**Ddi1 – Protein DDI1 homolog 1 in Mus musculus [Q9DAF3]**

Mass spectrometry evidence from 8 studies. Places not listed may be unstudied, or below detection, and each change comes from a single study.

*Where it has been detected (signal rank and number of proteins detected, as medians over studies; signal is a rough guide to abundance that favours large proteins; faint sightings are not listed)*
- sperm  #2400 of 4600 (2 studies, 2100 to 2800)
- glomerulus  #3200 of 6300 (1 study)
- IMG microglial cells  #4200 of 8300 (1 study)
- kidney glomerulus  #5200 of 8800 (1 study)
- testis  #5200 of 8400 (1 study)
- somites  #5300 of 7800 (1 study)
- posterior presomitic mesoderm  #5300 of 7800 (1 study)
- anterior presomitic mesoderm  #5300 of 7800 (1 study)

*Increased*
- round spermatids vs late diplotene spermatocytes — sorted male germ cells from mouse testis — quantified only in Round spermatids (n=3)

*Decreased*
- LPS and IL-4 (24 h) vs naive — CD19+ B cells sorted from lymph nodes of adult C57BL/6 mice — 2.4x (n=3)